# Mus musculus Atp5o ATP synthase subunit O, mitochondrial

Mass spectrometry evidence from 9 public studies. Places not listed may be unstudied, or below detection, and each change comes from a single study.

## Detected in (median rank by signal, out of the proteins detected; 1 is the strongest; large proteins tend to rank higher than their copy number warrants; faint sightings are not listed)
• mast cells: rank 440 of 6600 (1 study)
• cardiomyocytes: rank 510 of 3200 (2 studies, 330 to 680)
• MII oocytes: rank 460 of 680 (1 study)
• bone marrow-derived macrophages: rank 2700 of 6300 (2 studies, 1800 to 3600)
• spleen: rank 4200 of 8300 (1 study)

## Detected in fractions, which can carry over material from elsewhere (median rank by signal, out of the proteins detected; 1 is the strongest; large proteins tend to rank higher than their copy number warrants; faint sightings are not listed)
• striatum, synaptosomes: rank 350 of 7800 (1 study)

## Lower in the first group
• MYC-driven hepatocellular carcinoma (MYC on) vs normal liver (MYC off) — liver of LAP-tTA/tetO-MYC mice — 2.1-fold (n=9)